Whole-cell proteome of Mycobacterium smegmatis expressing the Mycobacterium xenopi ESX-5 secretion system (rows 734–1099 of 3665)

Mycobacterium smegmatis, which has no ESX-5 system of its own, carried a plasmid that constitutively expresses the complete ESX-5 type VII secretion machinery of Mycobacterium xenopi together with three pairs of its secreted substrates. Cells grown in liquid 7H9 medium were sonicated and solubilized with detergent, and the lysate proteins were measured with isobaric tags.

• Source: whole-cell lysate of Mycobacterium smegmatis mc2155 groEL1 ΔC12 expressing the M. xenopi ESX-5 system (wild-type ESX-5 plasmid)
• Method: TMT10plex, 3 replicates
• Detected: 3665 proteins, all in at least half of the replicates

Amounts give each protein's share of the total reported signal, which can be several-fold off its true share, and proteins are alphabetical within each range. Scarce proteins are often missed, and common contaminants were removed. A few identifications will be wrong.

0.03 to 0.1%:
Alkyl hydroperoxide reductase AhpD (ahpD); Probable allantoicase (alc); RNA polymerase-binding transcription factor CarD (carD); D-alanine--D-alanine ligase (ddl); HTH-type transcriptional activator FasR (fasR); FHA domain-containing protein FhaB (fhaB); 4-aminobutyrate transaminase (gabT); Glutamate-1-semialdehyde 2,1-aminomutase (hemL); Enoyl-[acyl-carrier-protein] reductase [NADH] (inhA).
Catalase KatA (katA); 4-alpha-glucanotransferase (malQ); Magnesium transporter MgtE (mgtE); Endolytic murein transglycosylase (mltG); ESX-1 secretion-associated protein EspK (MSMEG_0071); p40 protein (MSMEG_0261); Aldehyde dehydrogenase family protein (MSMEG_0309); Transcriptional regulator (MSMEG_0321); TetR-family protein regulatory protein (MSMEG_0363).
NAD dependent epimerase/dehydratase family protein (MSMEG_0386); Hydrolase (MSMEG_0806); Polyphosphate kinase 2 superfamily protein (MSMEG_0915); Transmembrane protein (MSMEG_0940); CobQ/CobB/MinD/ParA nucleotide binding domain-containing protein (MSMEG_0975); ATP-binding protein (MSMEG_1013); SAM-dependent methyltransferase (MSMEG_1050); Short chain dehydrogenase (MSMEG_1114); Tetratricopeptide repeat family protein (MSMEG_1285).
Pyrrolo-quinoline quinone repeat domain-containing protein (MSMEG_1643); Fimbrial assembly protein FimA (MSMEG_1680); Piperideine-6-carboxylic acid dehydrogenase (MSMEG_1762); Acyl-CoA dehydrogenase (MSMEG_1821); Putative acyl-CoA dehydrogenase (MSMEG_2081); Multiphosphoryl transfer protein (MTP) (MSMEG_2121); Putative acyl-CoA dehydrogenase (MSMEG_2130); Putative acyl-CoA dehydrogenase (MSMEG_2205); DUF2469 family protein (MSMEG_2443).
Alkanesulfonate monooxygenase family protein (MSMEG_2651); TrkB protein (MSMEG_2769); Putative gluconeogenesis factor (MSMEG_3080); Cysteine desulfurase (MSMEG_3125); ATP-binding protein (MSMEG_3237); Hydrolase, alpha/beta fold family protein (MSMEG_3287); Transcriptional regulator, GntR family protein (MSMEG_3345); Succinate dehydrogenase (MSMEG_3657); Nitrilase/cyanide hydratase and apolipoprotein N-acyltransferase (MSMEG_3880).
3-hydroxybutyryl-CoA dehydrogenase (MSMEG_4116); Adenylate cyclase, putative (MSMEG_4302); Phosphoglycerate mutase (MSMEG_4305); Regulator of polyketide synthase expression (MSMEG_4324); Serine/threonine-protein kinase PknD (MSMEG_4366); Isochorismatase hydrolase (MSMEG_4396); PhoH family protein (MSMEG_4497); Major membrane protein I (MSMEG_4537); Diacylglycerol O-acyltransferase (MSMEG_4705).
DUF3618 domain-containing protein (MSMEG_4752); Bacterial extracellular solute-binding protein, family protein 5 (MSMEG_4999); EcsC protein family protein (MSMEG_5048); 2,4-dienoyl-coA reductase (MSMEG_5124); Alpha-methylacyl-CoA racemase, putative (MSMEG_5184); Cystathionine beta-synthase (MSMEG_5270); Peptidase S1 and S6, chymotrypsin/Hap (MSMEG_5486); Pyruvate dehydrogenase (MSMEG_5593); Toxin (MSMEG_5634).
Transcriptional regulatory protein (MSMEG_5784); Two-component sensor protein (MSMEG_6130); SIMPL domain-containing protein (MSMEG_6215); ABC transporter, ATP-binding protein (MSMEG_6309); Antigen 85-A (MSMEG_6398); Acyl-CoA dehydrogenase domain protein (MSMEG_6512); ABC transporter, ATP-binding protein (MSMEG_6725); Replicative DNA helicase (MSMEG_6892); Transcriptional repressor NrdR (nrdR).
GTPase Obg (obg); Peptide chain release factor 2 (prfB); RecBCD enzyme subunit RecB (recB); DNA replication and repair protein RecF (recF); Probable dual-specificity RNA methyltransferase RlmN (rlmN); Small ribosomal subunit protein bS20 (rpsT); Putative ESX-1 scaffolding and assembly protein SaeA (saeA); Trehalose synthase/amylase TreS (treS); Malto-oligosyltrehalose trehalohydrolase (treZ).

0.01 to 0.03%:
Meromycolate extension acyl carrier protein (acpM); NADP-dependent alcohol dehydrogenase C 1 (adhc1); 3-phosphoshikimate 1-carboxyvinyltransferase (aroA); Gluconokinase (aroK); ATP synthase subunit a (atpB); Carbamoyl-phosphate synthase small chain (carA); Cob(I)alamin adenosyltransferase (cobO); Cell wall synthesis protein CwsA (cwsA); Sulfate/thiosulfate import ATP-binding protein CysA (cysA); Cysteine synthase B (cysM); Sulfate ABC transporter, permease protein CysT (cysT); Dihydroxyacetone kinase, DhaK subunit (dhaK); DNA integrity scanning protein DisA (disA); 1-deoxy-D-xylulose-5-phosphate synthase (dxs).
ESX-3 secretion system protein EccA3 (eccA3); Ectoine/hydroxyectoine ABC transporter solute-binding protein (ehuB); Erythritol/L-threitol dehydrogenase (eltD); Erythritol/L-threitol-binding protein (eltP); ESX-1 secretion-associated protein EspG1 (espG1); Bifunctional F420 biosynthesis protein FbiB (fbiB); F420-dependent glucose-6-phosphate dehydrogenase (fgd); 1,4-alpha-glucan branching enzyme GlgB (glgB); Phosphoglucosamine mutase (glmM); Glycerol-3-phosphate dehydrogenase (gpsA); Delta-aminolevulinic acid dehydratase (hemB); Histidinol-phosphate aminotransferase (hisC); Heat-inducible transcription repressor HrcA (hrcA); Hydrogenase accessory protein HypB (hypB).
L-threonine dehydratase (ilvA); Acetolactate synthase small subunit (ilvH); Mycobactin import ATP-binding/permease protein IrtA (irtA); HTH-type transcriptional repressor KstR (kstR); 3-isopropylmalate dehydratase small subunit (leuD); Octanoyltransferase (lipB); Lipoprotein LpqB (lpqB); Lysylphosphatidylglycerol biosynthesis bifunctional protein LysX (lysX); Mannose-6-phosphate isomerase, class I (manA); 2-succinyl-5-enolpyruvyl-6-hydroxy-3-cyclohexene-1-carboxylate synthase (menD); MmpL protein (mmpL); Mycolic acid-containing lipids exporter MmpL11 (mmpL11); Mmpl4b (mmpL4b); D-inositol 3-phosphate glycosyltransferase (mshA).
Pyridoxamine 5'-phosphate oxidase family protein (MSMEG_0048); IS1549, transposase (MSMEG_0074); PTS system, Fru family protein, IIABC components (MSMEG_0085); Probable transcriptional regulatory protein (MSMEG_0092); Peroxisomal hydratase-dehydrogenase-epimerase (MSMEG_0096); Probable transcriptional regulatory protein (MSMEG_0120); Rhamnolipids biosynthesis 3-oxoacyl-[acyl-carrier-protein] reductase (MSMEG_0121); Oxidoreductase, zinc-binding dehydrogenase family protein (MSMEG_0127); AMP-binding enzyme, putative (MSMEG_0131); Virulence factor Mce family protein (MSMEG_0135); MmpL4 protein (MSMEG_0225); Acyl-CoA synthase (MSMEG_0304); Acetyl-/propionyl-coenzyme A carboxylase alpha chain (MSMEG_0334); Alanine and proline rich protein (MSMEG_0368).
Amidohydrolase family protein (MSMEG_0445); Glucosidase (MSMEG_0502); Antar domain protein (MSMEG_0542); Iron-sulfur cluster binding protein (MSMEG_0594); Alpha/beta hydrolase (MSMEG_0605); SnoaL-like domain-containing protein (MSMEG_0636); Iron-sulfur binding oxidoreductase (MSMEG_0637); Putative transcriptional regulatory protein (MSMEG_0691); Dehydrogenase (MSMEG_0737); Luciferase-like domain-containing protein (MSMEG_0741); Xanthine dehydrogenase (MSMEG_0743); DUF4878 domain-containing protein (MSMEG_0753); Antibiotic transporter (MSMEG_0763); Putative conserved membrane protein (MSMEG_0788).
AsnC-family protein transcriptional regulator (MSMEG_0838); Dihydrodipicolinate reductase (MSMEG_0894); Transcriptional regulator, TetR family protein (MSMEG_0916); ErfK/YbiS/YcfS/YnhG family protein (MSMEG_0929); UPF0336 protein MSMEG_0948 (MSMEG_0948); Thioredoxin domain-containing protein (MSMEG_0971); Conserved membrane protein (MSMEG_0973); Aminoglycoside phosphotransferase (MSMEG_1006); Periplasmic binding protein (MSMEG_1039); Nudix hydrolase (MSMEG_1047); Pyrrolo-quinoline quinone repeat domain-containing protein (MSMEG_1053); Amidase (MSMEG_1090); Acyl-CoA synthase (MSMEG_1098); HTH OST-type domain-containing protein (MSMEG_1210).
DNA phosphorothioation-associated methyltransferase (MSMEG_1246); Oligopeptide transporter, OPT family protein (MSMEG_1311); UPF0336 protein MSMEG_1340 (MSMEG_1340); MmpL5 protein (MSMEG_1382); Arylsulfatase (MSMEG_1451); Histidine kinase (MSMEG_1637); Succinate dehydrogenase hydrophobic membrane anchor protein SdhD (MSMEG_1671); Primosomal protein (MSMEG_1684); Phosphoglucomutase/phosphomannomutase (MSMEG_1695); Enoyl-CoA hydratase/isomerase family protein (MSMEG_1739); Dehydrogenase/reductase SDR family protein member 4 (MSMEG_1740); RNA polymerase sigma-F factor (MSMEG_1804); Probable conserved transmembrane protein (MSMEG_1817); dTDP-RhA:a-D-GlcNAc-diphosphoryl polyprenol, a-3-L-rhamnosyl transferase (MSMEG_1826).
2Fe-2S iron-sulfur cluster binding domain protein (MSMEG_1885); Uncharacterized protein (MSMEG_1929); Ion channel membrane protein (MSMEG_1945); CsbD family protein (MSMEG_1950); Putative transcriptional regulatory protein (MSMEG_1963); Monooxygenase (MSMEG_1980); Putative HpcE protein (MSMEG_2007); Pyridoxal phosphate homeostasis protein (MSMEG_2032); Acyl-CoA dehydrogenase family protein (MSMEG_2070); Inositol monophosphatase (MSMEG_2083); D-aminopeptidase (MSMEG_2092); PTS system, glucose-specific IIBC component (MSMEG_2116); Sensory box/response regulator (MSMEG_2196); Acyl-CoA dehydrogenase (MSMEG_2208).
Carbon starvation protein A (MSMEG_2259); Glycosyl hydrolase, family protein 57 (MSMEG_2349); Aldo-keto reductase MSMEG_2407/MSMEI_2346 (MSMEG_2407); UPF0109 protein MSMEG_2436 (MSMEG_2436); Regulatory protein (MSMEG_2447); Transketolase, central region (MSMEG_2467); 4-aminobutyrate aminotransferase (MSMEG_2487); Transcriptional regulator, GntR family protein, putative (MSMEG_2489); D-lactate dehydrogenase (MSMEG_2492); Uncharacterized protein (MSMEG_2500); Siderophore utilization protein (MSMEG_2511); Putative oxidoreductase (MSMEG_2516); Glyoxylate reductase (MSMEG_2529); Transcriptional regulator, TetR family protein (MSMEG_2553).
Phosphotransferase enzyme family protein (MSMEG_2554); DUF1707 domain-containing protein (MSMEG_2585); Efflux protein (MSMEG_2619); Putative hydrolase (MSMEG_2644); Metallophosphoesterase (MSMEG_2647); Carveol dehydrogenase (MSMEG_2687); Limonene-1,2-epoxide hydrolase domain-containing protein (MSMEG_2698); Glutamate transport ATP-binding protein GluA (MSMEG_2728); LGFP repeat protein (MSMEG_2739); DUF3710 domain-containing protein (MSMEG_2766); TrkA protein (MSMEG_2771); Ribonuclease D (MSMEG_2778); Putative riboflavin biosynthesis protein RibD (MSMEG_2787); Acetyltransferase, GNAT family protein (MSMEG_2789).
Phospho-2-dehydro-3-deoxyheptonate aldolase (MSMEG_2799); Hydrolase, nudix family protein (MSMEG_2936); Conserved protein (MSMEG_2999); Transglutaminase-like domain-containing protein (MSMEG_3016); AAA ATPase, central region (MSMEG_3021); Beta-lactamase (MSMEG_3040); Enoyl-CoA hydratase/isomerase (MSMEG_3139); LAO/AO transport system ATPase (MSMEG_3160); Pseudouridine synthase (MSMEG_3175); Putative acyltransferase domain protein (MSMEG_3187); Restriction endonuclease (MSMEG_3214); Glutamate synthase, NADH/nadph, small subunit (MSMEG_3226); DNA-binding response regulator, LuxR family protein (MSMEG_3240); Branched-chain amino acid ABC transporter, permease protein (MSMEG_3249).
SalK (MSMEG_3253); Putative sugar ABC transporter ATP-binding protein (MSMEG_3269); SN-glycerol-3-phosphate ABC transporter, ATP-binding protein (MSMEG_3270); Polyamine-binding lipoprotein (MSMEG_3280); Transcriptional regulator, CadC (MSMEG_3297); Universal stress protein family protein, putative (MSMEG_3308); Tryptophan synthase (MSMEG_3309); AMP-binding enzyme (MSMEG_3468); Peptidase, M48 family protein (MSMEG_3476); Mosc domain protein (MSMEG_3483); Transcriptional regulator, AraC family protein (MSMEG_3488); MmpS5 protein (MSMEG_3495); MmpL4 protein (MSMEG_3496); Peroxide stress protein YaaA (MSMEG_3500).
Fructose-bisphosphate aldolase class-I (MSMEG_3507); Enhanced intracellular survival protein (MSMEG_3513); DUF7159 domain-containing protein (MSMEG_3531); Acetyl-CoA acetyltransferase (MSMEG_3608); Mannose-binding lectin (MSMEG_3662); Universal stress protein family protein, putative (MSMEG_3811); Lipid-transfer protein (MSMEG_3844); Pyridoxamine 5'-phosphate oxidase family protein (MSMEG_3863); Proline dipeptidase (MSMEG_3881); Protein pafC (MSMEG_3888); 14 kDa antigen (MSMEG_3932); Sigma 54 modulation/S30EA ribosomal protein C-terminal domain-containing protein (MSMEG_3935); Adenylate kinase (MSMEG_3942); Homotrimeric NAD(P)H:flavin mononucleotide oxidoreductase (MSMEG_3955).
Nitrilotriacetate monooxygenase component A (MSMEG_4085); Cyclohexanecarboxylate-CoA ligase (MSMEG_4112); Oxidoreductase, short chain dehydrogenase/reductase family protein (MSMEG_4125); PAC2 family protein (MSMEG_4186); Inositol monophosphatase family protein (MSMEG_4190); LppL protein (MSMEG_4196); Cyclase/dehydrase (MSMEG_4251); TIGR01777 family protein (MSMEG_4284); Uncharacterized protein (MSMEG_4306); Putative non-ribosomal peptide synthetase (MSMEG_4515); Phosphoglycerate mutase family protein (MSMEG_4579); VWA containing CoxE-like protein (MSMEG_4582); DUF1542 domain-containing protein (MSMEG_4681); Thioesterase (MSMEG_4698).
Acyl-CoA dehydrogenase (MSMEG_4832); LprB protein (MSMEG_5007); Integral membrane protein (MSMEG_5066); Helix-turn-helix motif (MSMEG_5136); Enoyl-CoA hydratase PaaB (MSMEG_5185); DUF6542 domain-containing protein (MSMEG_5223); Hydrolase, CocE/NonD family protein (MSMEG_5283); Retinol dehydrogenase 13 (MSMEG_5430); Oxidoreductase, short chain dehydrogenase/reductase family protein (MSMEG_5544); ABC transporter ATP-binding protein (MSMEG_5571); Replication protein (MSMEG_5591); Amino-acid acetyltransferase (MSMEG_5612); Citrate synthase (MSMEG_5676); Glutathione S-transferase (MSMEG_5695).
Helicase XPB/Ssl2 N-terminal domain-containing protein (MSMEG_5705); Universal stress protein family protein (MSMEG_5733); KsdD-like steroid dehydrogenase MSMEG_5835 (MSMEG_5835); Sensor histidine kinase PhoR (MSMEG_5870); Enoyl-CoA hydratase (MSMEG_5886); Oxidoreductase, short chain dehydrogenase/reductase family protein (MSMEG_5903); Short chain dehydrogenase (MSMEG_6011); Biphenyl-2,3-diol 1,2-dioxygenase (MSMEG_6036); Cobalt transporter subunit (CbtA) (MSMEG_6089); D-isomer specific 2-hydroxyacid dehydrogenase (MSMEG_6126); N-acyl-D-glutamate amidohydrolase (MSMEG_6141); DNA polymerase III subunit delta (MSMEG_6153); Secreted protein (MSMEG_6202); Cysteine synthase/cystathionine beta-synthase family protein (MSMEG_6203).
Trypsin (MSMEG_6289); Glycolipid-binding family protein (MSMEG_6329); Acyltransferase family protein (MSMEG_6408); Acyltransferase family protein (MSMEG_6409); Septum formation-related domain-containing protein (MSMEG_6414); Nucleoid-associated protein EspR (MSMEG_6431); Uncharacterized protein (MSMEG_6450); [NADP+] succinate-semialdehyde dehydrogenase (MSMEG_6452); Putative cytochrome P450 135B1 (MSMEG_6478); Glycosyl transferase (MSMEG_6484); Transcriptional regulator, TetR family protein (MSMEG_6628); O-methyltransferase, putative (MSMEG_6661); 6-aminohexanoate-cyclic-dimer hydrolase (MSMEG_6673); ABC transporter ATP-binding protein (MSMEG_6802).
Transmembrane protein (MSMEG_6899); Putative hydrolase (MSMEG_6906); MmcI protein (MSMEG_6907); Putative transcriptional regulatory protein (MSMEG_6913); Mannosylglycerate hydrolase MGH1-like glycoside hydrolase domain-containing protein (MSMEG_6914); MutT/nudix family protein (MSMEG_6927); UDP-N-acetylmuramoyl-L-alanyl-D-glutamate--2,6-diaminopimelate ligase (murE); UDP-N-acetylmuramoyl-tripeptide--D-alanyl-D-alanine ligase (murF); 8-oxo-(d)GTP phosphatase (mutT1); Nucleoside diphosphate kinase (ndk); Endonuclease III (nth); Endonuclease NucS (nucS); OpcA protein (opcA); ABC transporter, ATP-binding protein OppD (oppD).
P1595_EspG5; Phosphoglycerate kinase (pgk); DNA-binding response regulator PhoP (phoP); Phosphate-specific transport system accessory protein PhoU (phoU); GDP-mannose-dependent alpha-(1-6)-phosphatidylinositol monomannoside mannosyltransferase (pimB); NAD(P) transhydrogenase subunit beta (pntB); Glutamate 5-kinase (proB); Phosphate acetyltransferase (pta); Amidophosphoribosyltransferase (purF); Dihydroorotase (pyrC); Dihydroorotate dehydrogenase (quinone) (pyrD); Uridylate kinase (pyrH); RNA polymerase-binding protein RbpA (rbpA); RecBCD enzyme subunit RecC (recC).
Pseudouridine synthase (rluB); dTDP-4-dehydrorhamnose 3,5-epimerase (rmlC); dTDP-4-dehydrorhamnose reductase (rmlD); Large ribosomal subunit protein bL32 (rpmF); Holliday junction branch migration complex subunit RuvA (ruvA); Holliday junction branch migration complex subunit RuvB (ruvB); L-serine ammonia-lyase (sdaA); SpoOJ regulator protein (soj); Acyl-CoA thioesterase II (tesB); Queuine tRNA-ribosyltransferase (tgt); Homoserine kinase (thrB); Flavin-dependent thymidylate synthase (thyX); Indole-3-glycerol phosphate synthase (trpC); Anthranilate phosphoribosyltransferase (trpD).
tRNA pseudouridine synthase B (truB); Macrocin-O-methyltransferase (tylF); Exodeoxyribonuclease 7 large subunit (xseA); Xylulose kinase (xylB); Xylitol-binding protein (xypA).